Plasmodium falciparum Serine/arginine-rich splicing factor 4 (PF3D7_1022400)

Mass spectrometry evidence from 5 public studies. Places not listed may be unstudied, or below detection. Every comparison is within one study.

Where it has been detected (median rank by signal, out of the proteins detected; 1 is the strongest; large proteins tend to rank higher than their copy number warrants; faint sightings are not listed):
- gametocytes [no. 260 of 4300 (1 study)]
- cultured cells (Plasmodium falciparum with Homo sapiens) [no. 210 of 2500 (1 study)]
- asexual blood stage (Plasmodium falciparum with Homo sapiens) [no. 460 of 5900 (1 study)]
- cultured cells [no. 380 of 3500 (3 studies, 300 to 410)]